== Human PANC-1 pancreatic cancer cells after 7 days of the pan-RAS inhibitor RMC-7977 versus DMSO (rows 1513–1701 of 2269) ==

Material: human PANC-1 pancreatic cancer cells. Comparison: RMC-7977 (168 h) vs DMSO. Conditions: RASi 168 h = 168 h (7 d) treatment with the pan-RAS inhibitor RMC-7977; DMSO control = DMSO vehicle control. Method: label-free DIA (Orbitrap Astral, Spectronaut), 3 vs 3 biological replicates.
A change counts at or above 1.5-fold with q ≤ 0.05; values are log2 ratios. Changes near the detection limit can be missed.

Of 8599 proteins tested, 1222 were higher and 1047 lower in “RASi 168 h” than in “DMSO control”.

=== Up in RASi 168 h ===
  UBE2L6 (Ubiquitin/ISG15-conjugating enzyme E2 L6) [O14933]  +0.8, 3/3 agree
  PCYOX1 (Prenylcysteine oxidase 1) [Q9UHG3]  +0.8, 3/3 agree
  CDKN1A (Cyclin-dependent kinase inhibitor 1) [P38936]  +0.8, 3/3 agree
  HS1BP3 (HCLS1-binding protein 3) [Q53T59]  +0.8, 3/3 agree
  LASP1 (LIM and SH3 domain protein 1) [Q14847]  +0.8, 3/3 agree
  DHCR24 (Delta(24)-sterol reductase) [Q15392]  +0.8, 3/3 agree
  GNG5 (Guanine nucleotide-binding protein G(I)/G(S)/G(O) subunit gamma-5) [P63218]  +0.8, 3/3 agree
  GOLGA7B (Golgin subfamily A member 7B) [Q2TAP0]  +0.8, 3/3 agree
  SLC5A3 (Sodium/myo-inositol cotransporter) [P53794]  +0.8, 3/3 agree
  ATP6V0D1 (V-type proton ATPase subunit d 1) [P61421]  +0.8, 3/3 agree
  RRAGC (Ras-related GTP-binding protein C) [Q9HB90]  +0.8, 3/3 agree
  FNBP1L (Formin-binding protein 1-like) [Q5T0N5]  +0.8, 3/3 agree
  ADARB1 (Double-stranded RNA-specific editase 1) [P78563]  +0.8, 3/3 agree
  TAOK3 (Serine/threonine-protein kinase TAO3) [Q9H2K8]  +0.8, 3/3 agree
  PACS2 (Phosphofurin acidic cluster sorting protein 2) [Q86VP3]  +0.8, 3/3 agree
  DIP2C (Disco-interacting protein 2 homolog C) [Q9Y2E4]  +0.8, 3/3 agree
  PTPRK (Receptor-type tyrosine-protein phosphatase kappa) [Q15262]  +0.8, 3/3 agree
  MLXIP (MLX-interacting protein) [Q9HAP2]  +0.8, 3/3 agree
  NUTF2 (Nuclear transport factor 2) [P61970]  +0.8, 3/3 agree
  SEMA3C (Semaphorin-3C) [Q99985]  +0.8, 3/3 agree
  MEGF8 (Multiple epidermal growth factor-like domains protein 8) [Q7Z7M0]  +0.8, 3/3 agree
  PLXNB2 (Plexin-B2) [O15031]  +0.8, 3/3 agree
  C1QTNF3 (Complement C1q tumor necrosis factor-related protein 3) [Q9BXJ4]  +0.8, 3/3 agree
  RAMAC (RNA guanine-N7 methyltransferase activating subunit) [Q9BTL3]  +0.8, 3/3 agree
  CYP51A1 (Lanosterol 14-alpha demethylase) [Q16850]  +0.8, 3/3 agree
  GNAQ (Guanine nucleotide-binding protein G(q) subunit alpha) [P50148]  +0.8, 3/3 agree
  AK1 (Adenylate kinase isoenzyme 1) [P00568]  +0.8, 3/3 agree
  TBC1D9 (TBC1 domain family member 9) [Q6ZT07]  +0.8, 3/3 agree
  ATP5PD (ATP synthase peripheral stalk subunit d, mitochondrial) [O75947]  +0.8, 3/3 agree
  C8orf82 (UPF0598 protein C8orf82) [Q6P1X6]  +0.8, 3/3 agree
  HFE (Hereditary hemochromatosis protein) [Q30201]  +0.8, 3/3 agree
  DSG2 (Desmoglein-2) [Q14126]  +0.8, 3/3 agree
  ATP5MG (ATP synthase F(0) complex subunit g, mitochondrial) [O75964]  +0.8, 3/3 agree
  UQCR10 (Cytochrome b-c1 complex subunit 9) [Q9UDW1]  +0.8, 3/3 agree
  MAN2B2 (Epididymis-specific alpha-mannosidase) [Q9Y2E5]  +0.8, 3/3 agree
  RGS10 (Regulator of G-protein signaling 10) [O43665]  +0.8, 3/3 agree
  MT-ATP6 (ATP synthase F(0) complex subunit a) [P00846]  +0.8, 3/3 agree
  ARMC10 (Armadillo repeat-containing protein 10) [Q8N2F6]  +0.8, 3/3 agree
  LSS (Lanosterol synthase) [P48449]  +0.8, 3/3 agree
  TXNRD1 (Thioredoxin reductase 1, cytoplasmic) [Q16881]  +0.8, 3/3 agree
  FECH (Ferrochelatase, mitochondrial) [P22830]  +0.8, 3/3 agree
  PCYOX1L (Prenylcysteine oxidase 1-like) [Q8NBM8]  +0.8, 3/3 agree
  KIAA0513 (Uncharacterized protein KIAA0513) [O60268]  +0.8, 3/3 agree
  TAGLN2 (Transgelin-2) [P37802]  +0.8, 3/3 agree
  ADPRH (ADP-ribosylhydrolase ARH1) [P54922]  +0.8, 3/3 agree
  DUSP3 (Dual specificity protein phosphatase 3) [P51452]  +0.8, 3/3 agree
  TMEM245 (Transmembrane protein 245) [Q9H330]  +0.8, 3/3 agree
  DTD2 (D-aminoacyl-tRNA deacylase 2) [Q96FN9]  +0.8, 3/3 agree
  UAP1L1 (UDP-N-acetylhexosamine pyrophosphorylase-like protein 1) [Q3KQV9]  +0.8, 3/3 agree
  TMEM9 (Proton-transporting V-type ATPase complex assembly regulator TMEM9) [Q9P0T7]  +0.8, 3/3 agree
  RHBDF2 (Inactive rhomboid protein 2) [Q6PJF5]  +0.8, 3/3 agree
  OSTF1 (Osteoclast-stimulating factor 1) [Q92882]  +0.8, 3/3 agree
  SEC11A (Signal peptidase complex catalytic subunit SEC11A) [P67812]  +0.8, 3/3 agree
  L2HGDH (L-2-hydroxyglutarate dehydrogenase, mitochondrial) [Q9H9P8]  +0.8, 3/3 agree
  HSPB1 (Heat shock protein beta-1) [P04792]  +0.8, 3/3 agree
  ATRN (Attractin) [O75882]  +0.8, 3/3 agree
  COX6A1 (Cytochrome c oxidase subunit 6A1, mitochondrial) [P12074]  +0.8, 3/3 agree
  CENPVL1/CENPVL3/CENPVL2 (Centromere protein V-like protein 1) [A0A0U1RR11]  +0.8, 3/3 agree
  NAPA (Alpha-soluble NSF attachment protein) [P54920]  +0.8, 3/3 agree
  EEF1AKMT1 (EEF1A lysine methyltransferase 1) [Q8WVE0]  +0.8, 3/3 agree
  MLYCD (Malonyl-CoA decarboxylase, mitochondrial) [O95822]  +0.8, 3/3 agree
  PTPN6 (Tyrosine-protein phosphatase non-receptor type 6) [P29350]  +0.8, 3/3 agree
  SLC1A4 (Neutral amino acid transporter A) [P43007]  +0.8, 3/3 agree
  CASP7 (Caspase-7) [P55210]  +0.8, 3/3 agree
  PRCP (Lysosomal Pro-X carboxypeptidase) [P42785]  +0.8, 3/3 agree
  RBKS (Ribokinase) [Q9H477]  +0.8, 3/3 agree
  DNPH1 (5-hydroxymethyl-dUMP N-hydrolase) [O43598]  +0.8, 3/3 agree
  PACS1 (Phosphofurin acidic cluster sorting protein 1) [Q6VY07]  +0.8, 3/3 agree
  CDH2 (Cadherin-2) [P19022]  +0.8, 3/3 agree
  LNPEP (Leucyl-cystinyl aminopeptidase) [Q9UIQ6]  +0.8, 3/3 agree
  CD46 (Membrane cofactor protein) [P15529]  +0.8, 3/3 agree
  LCMT1 (Leucine carboxyl methyltransferase 1) [Q9UIC8]  +0.8, 3/3 agree
  CDC42EP4 (Cdc42 effector protein 4) [Q9H3Q1]  +0.8, 3/3 agree
  TMEM30A (Cell cycle control protein 50A) [Q9NV96]  +0.8, 3/3 agree
  GLT8D1 (Glycosyltransferase 8 domain-containing protein 1) [Q68CQ7]  +0.8, 3/3 agree
  NIPSNAP1 (Protein NipSnap homolog 1) [Q9BPW8]  +0.8, 3/3 agree
  OSBP2 (Oxysterol-binding protein 2) [Q969R2]  +0.8, 3/3 agree
  ENTPD7 (Ectonucleoside triphosphate diphosphohydrolase 7) [Q9NQZ7]  +0.8, 3/3 agree
  CLTA (Clathrin light chain A) [P09496]  +0.8, 3/3 agree
  DBT (Lipoamide acyltransferase component of branched-chain alpha-keto acid dehydrogenase complex, mitochondrial) [P11182]  +0.8, 3/3 agree
  RRAS2 (Ras-related protein R-Ras2) [P62070]  +0.8, 3/3 agree
  COX6C (Cytochrome c oxidase subunit 6C) [P09669]  +0.8, 3/3 agree
  STIM1 (Stromal interaction molecule 1) [Q13586]  +0.8, 3/3 agree
  TOMM5 (Mitochondrial import receptor subunit TOM5 homolog) [Q8N4H5]  +0.8, 3/3 agree
  SLC52A2 (Solute carrier family 52, riboflavin transporter, member 2) [Q9HAB3]  +0.7, 3/3 agree
  SLC12A6 (Solute carrier family 12 member 6) [Q9UHW9]  +0.7, 3/3 agree
  CARHSP1 (Calcium-regulated heat-stable protein 1) [Q9Y2V2]  +0.7, 3/3 agree
  SWAP70 (Switch-associated protein 70) [Q9UH65]  +0.7, 3/3 agree
  ABCC3 (ATP-binding cassette sub-family C member 3) [O15438]  +0.7, 3/3 agree
  IDUA (Alpha-L-iduronidase) [P35475]  +0.7, 3/3 agree
  DCXR (L-xylulose reductase) [Q7Z4W1]  +0.7, 3/3 agree
  UXS1 (UDP-glucuronic acid decarboxylase 1) [Q8NBZ7]  +0.7, 3/3 agree
  HIBADH (3-hydroxyisobutyrate dehydrogenase, mitochondrial) [P31937]  +0.7, 3/3 agree
  GDAP1 (Ganglioside-induced differentiation-associated protein 1) [Q8TB36]  +0.7, 3/3 agree
  SGMS1 (Phosphatidylcholine:ceramide cholinephosphotransferase 1) [Q86VZ5]  +0.7, 3/3 agree

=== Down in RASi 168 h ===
  PODXL (Podocalyxin) [O00592]  -0.7, 3/3 agree
  SERPINE1 (Plasminogen activator inhibitor 1) [P05121]  -0.7, 3/3 agree
  DLG4 (Disks large homolog 4) [P78352]  -0.7, 3/3 agree
  RAB40C (Ras-related protein Rab-40C) [Q96S21]  -0.7, 3/3 agree
  FOXP4 (Forkhead box protein P4) [Q8IVH2]  -0.7, 3/3 agree
  SDE2 (Splicing regulator SDE2) [Q6IQ49]  -0.7, 3/3 agree
  G2E3 (G2/M phase-specific E3 ubiquitin-protein ligase) [Q7L622]  -0.7, 3/3 agree
  CHD7 (Chromodomain-helicase-DNA-binding protein 7) [Q9P2D1]  -0.7, 3/3 agree
  DNAJB1 (DnaJ homolog subfamily B member 1) [P25685]  -0.7, 3/3 agree
  POLR1G (DNA-directed RNA polymerase I subunit RPA34) [O15446]  -0.7, 3/3 agree
  TK1 (Thymidine kinase, cytosolic) [P04183]  -0.7, 3/3 agree
  ATXN7 (Ataxin-7) [O15265]  -0.7, 3/3 agree
  CAPN15 (Calpain-15) [O75808]  -0.7, 3/3 agree
  TENM2 (Teneurin-2) [Q9NT68]  -0.7, 3/3 agree
  NSMCE4A (Non-structural maintenance of chromosomes element 4 homolog A) [Q9NXX6]  -0.7, 3/3 agree
  SMURF2 (E3 ubiquitin-protein ligase SMURF2) [Q9HAU4]  -0.7, 3/3 agree
  B4GALNT1 (Beta-1,4 N-acetylgalactosaminyltransferase 1) [Q00973]  -0.7, 3/3 agree
  FBXO4 (F-box only protein 4) [Q9UKT5]  -0.7, 3/3 agree
  RFLNB (Refilin-B) [Q8N5W9]  -0.7, 3/3 agree
  CCNT1 (Cyclin-T1) [O60563]  -0.7, 3/3 agree
  MRM2 (rRNA methyltransferase 2, mitochondrial) [Q9UI43]  -0.7, 3/3 agree
  MAZ (Myc-associated zinc finger protein) [P56270]  -0.7, 3/3 agree
  ATF7IP (Activating transcription factor 7-interacting protein 1) [Q6VMQ6]  -0.7, 3/3 agree
  NOL11 (Nucleolar protein 11) [Q9H8H0]  -0.7, 3/3 agree
  MMADHC (Cobalamin trafficking protein CblD) [Q9H3L0]  -0.7, 3/3 agree
  NOL6 (Nucleolar protein 6) [Q9H6R4]  -0.7, 3/3 agree
  RB1 (Retinoblastoma-associated protein) [P06400]  -0.7, 3/3 agree
  ISG20L2 (Interferon-stimulated 20 kDa exonuclease-like 2) [Q9H9L3]  -0.7, 3/3 agree
  DESI2 (Deubiquitinase DESI2) [Q9BSY9]  -0.7, 3/3 agree
  JCAD (Junctional cadherin 5-associated protein) [Q9P266]  -0.7, 3/3 agree
  FBXO30 (F-box only protein 30) [Q8TB52]  -0.7, 3/3 agree
  UTP18 (U3 small nucleolar RNA-associated protein 18 homolog) [Q9Y5J1]  -0.7, 3/3 agree
  FAM83G (Protein FAM83G) [A6ND36]  -0.7, 3/3 agree
  ZMIZ1 (Zinc finger MIZ domain-containing protein 1) [Q9ULJ6]  -0.7, 3/3 agree
  RIC8B (Chaperone Ric-8B) [Q9NVN3]  -0.7, 3/3 agree
  POLR3K (DNA-directed RNA polymerase III subunit RPC10) [Q9Y2Y1]  -0.7, 3/3 agree
  ZNF3 (Zinc finger protein 3) [P17036]  -0.7, 3/3 agree
  SMUG1 (Single-strand selective monofunctional uracil DNA glycosylase) [Q53HV7]  -0.7, 3/3 agree
  NOP53 (Ribosome biogenesis protein NOP53) [Q9NZM5]  -0.7, 3/3 agree
  ZNF280C (Zinc finger protein 280C) [Q8ND82]  -0.7, 3/3 agree
  ZHX1 (Zinc fingers and homeoboxes protein 1) [Q9UKY1]  -0.7, 3/3 agree
  KMT2A (Histone-lysine N-methyltransferase 2A) [Q03164]  -0.7, 3/3 agree
  RBM28 (RNA-binding protein 28) [Q9NW13]  -0.7, 3/3 agree
  UBE2J2 (Ubiquitin-conjugating enzyme E2 J2) [Q8N2K1]  -0.7, 3/3 agree
  MAFK (Transcription factor MafK) [O60675]  -0.7, 3/3 agree
  OTUD5 (OTU domain-containing protein 5) [Q96G74]  -0.7, 3/3 agree
  HAUS2 (HAUS augmin-like complex subunit 2) [Q9NVX0]  -0.7, 3/3 agree
  SRPK1 (SRSF protein kinase 1) [Q96SB4]  -0.7, 3/3 agree
  YY1AP1 (YY1-associated protein 1) [Q9H869]  -0.7, 3/3 agree
  BAIAP2L1 (BAR/IMD domain-containing adapter protein 2-like 1) [Q9UHR4]  -0.7, 3/3 agree
  MCM7 (DNA replication licensing factor MCM7) [P33993]  -0.7, 3/3 agree
  MCM4 (DNA replication licensing factor MCM4) [P33991]  -0.7, 3/3 agree
  LRWD1 (Leucine-rich repeat and WD repeat-containing protein 1) [Q9UFC0]  -0.7, 3/3 agree
  SAMD1 (Sterile alpha motif domain-containing protein 1) [Q6SPF0]  -0.7, 3/3 agree
  EXOSC9 (Exosome complex component RRP45) [Q06265]  -0.7, 3/3 agree
  ICAM1 (Intercellular adhesion molecule 1) [P05362]  -0.7, 3/3 agree
  DDX24 (ATP-dependent RNA helicase DDX24) [Q9GZR7]  -0.7, 3/3 agree
  FCF1 (rRNA-processing protein FCF1 homolog) [Q9Y324]  -0.7, 3/3 agree
  RBM34 (RNA-binding protein 34) [P42696]  -0.7, 3/3 agree
  TCEA1 (Transcription elongation factor A protein 1) [P23193]  -0.7, 3/3 agree
  SPA17 (Sperm surface protein Sp17) [Q15506]  -0.7, 3/3 agree
  VRK1 (Serine/threonine-protein kinase VRK1) [Q99986]  -0.7, 3/3 agree
  NTN1 (Netrin-1) [O95631]  -0.7, 3/3 agree
  CENPU (Centromere protein U) [Q71F23]  -0.7, 3/3 agree
  IRS1 (Insulin receptor substrate 1) [P35568]  -0.7, 3/3 agree
  TAF8 (Transcription initiation factor TFIID subunit 8) [Q7Z7C8]  -0.7, 3/3 agree
  RSBN1L (Lysine-specific demethylase RSBN1L) [Q6PCB5]  -0.7, 3/3 agree
  RPAP2 (Putative RNA polymerase II subunit B1 CTD phosphatase RPAP2) [Q8IXW5]  -0.7, 3/3 agree
  KMT2E (Inactive histone-lysine N-methyltransferase 2E) [Q8IZD2]  -0.7, 3/3 agree
  KAT6B (Histone acetyltransferase KAT6B) [Q8WYB5]  -0.7, 3/3 agree
  KCTD1 (BTB/POZ domain-containing protein KCTD1) [Q719H9]  -0.7, 3/3 agree
  DROSHA (Ribonuclease 3) [Q9NRR4]  -0.7, 3/3 agree
  PIMREG (Protein PIMREG) [Q9BSJ6]  -0.7, 3/3 agree
  SPC25 (Kinetochore protein Spc25) [Q9HBM1]  -0.7, 3/3 agree
  CRY1 (Cryptochrome-1) [Q16526]  -0.7, 3/3 agree
  ZC3H7B (Zinc finger CCCH domain-containing protein 7B) [Q9UGR2]  -0.7, 3/3 agree
  AK5 (Adenylate kinase isoenzyme 5) [Q9Y6K8]  -0.7, 3/3 agree
  DSCC1 (Sister chromatid cohesion protein DCC1) [Q9BVC3]  -0.7, 3/3 agree
  SOX13 (Transcription factor SOX-13) [Q9UN79]  -0.7, 3/3 agree
  TRIM27 (Zinc finger protein RFP) [P14373]  -0.7, 3/3 agree
  DHX34 (Probable ATP-dependent RNA helicase DHX34) [Q14147]  -0.7, 3/3 agree
  HEATR1 (HEAT repeat-containing protein 1) [Q9H583]  -0.7, 3/3 agree
  MPP2 (MAGUK p55 subfamily member 2) [Q14168]  -0.7, 3/3 agree
  ORC5 (Origin recognition complex subunit 5) [O43913]  -0.7, 3/3 agree
  PRMT3 (Protein arginine N-methyltransferase 3) [O60678]  -0.7, 3/3 agree
  EP400 (E1A-binding protein p400) [Q96L91]  -0.7, 3/3 agree
  EDRF1 (Erythroid differentiation-related factor 1) [Q3B7T1]  -0.7, 3/3 agree
  TFPT (TCF3 fusion partner) [P0C1Z6]  -0.7, 3/3 agree
  TOP1 (DNA topoisomerase 1) [P11387]  -0.7, 3/3 agree
  OFD1 (Centriole and centriolar satellite protein OFD1) [O75665]  -0.7, 3/3 agree
  AHDC1 (Transcription factor Gibbin) [Q5TGY3]  -0.7, 3/3 agree
  TCOF1 (Treacle protein) [Q13428]  -0.7, 3/3 agree
  GEMIN5 (Gem-associated protein 5) [Q8TEQ6]  -0.7, 3/3 agree
  FTSJ1 (tRNA (cytidine(32)/guanosine(34)-2'-O)-methyltransferase) [Q9UET6]  -0.7, 3/3 agree